## Glycosyl hydrolase family 63 C-terminal domain-containing protein (CELE_R03E9.2), Caenorhabditis elegans

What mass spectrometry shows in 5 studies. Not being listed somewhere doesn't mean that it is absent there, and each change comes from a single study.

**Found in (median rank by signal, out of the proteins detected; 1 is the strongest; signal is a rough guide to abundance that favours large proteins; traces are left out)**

• whole body (Caenorhabditis elegans with Salmonella enterica) — #170 of 320 (1 study)
• adult worm — #870 of 1900 (1 study)
• young adult — #2700 of 5400 (1 study)
• whole animal — #3800 of 6000 (1 study)

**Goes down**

• UV-B (60 mJ/cm2, 6 h) vs mock treatment [whole L1 larvae of Caenorhabditis elegans (wild type N2)]: 1.6× (n=5)
• UV-B (60 mJ/cm2, 6 h) vs mock treatment [whole L1 larvae of Caenorhabditis elegans lin-52(n771) mutants]: 1.8× (n=5)